# Plasmodium falciparum CDK-activating kinase assembly factor MAT1 (PF3D7_0512300)

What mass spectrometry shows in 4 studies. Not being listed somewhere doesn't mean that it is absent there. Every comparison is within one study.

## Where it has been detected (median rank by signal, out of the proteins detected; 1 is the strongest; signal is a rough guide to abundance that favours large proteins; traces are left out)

- cultured cells (Plasmodium falciparum with Homo sapiens)  rank 1700 of 2500 (1 study)
- asexual blood stage (Plasmodium falciparum with Homo sapiens)  rank 2800 of 5900 (1 study)
- gametocytes  rank 2400 of 4300 (1 study)
- cultured cells  rank 2500 of 3800 (2 studies, 2400 to 2600)